CAALFM_C404800WA, Reticulon-like protein in Candida albicans

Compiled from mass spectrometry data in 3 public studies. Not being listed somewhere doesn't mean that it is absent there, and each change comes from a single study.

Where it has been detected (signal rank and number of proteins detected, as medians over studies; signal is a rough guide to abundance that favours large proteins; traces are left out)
- cultured cells: no. 290 of 4300 (1 study)

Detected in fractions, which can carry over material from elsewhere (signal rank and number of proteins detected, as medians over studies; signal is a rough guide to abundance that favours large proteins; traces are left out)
- biofilm, extracellular vesicles: no. 81 of 400 (1 study)
- cultured cells, mitochondria: no. 240 of 2000 (1 study)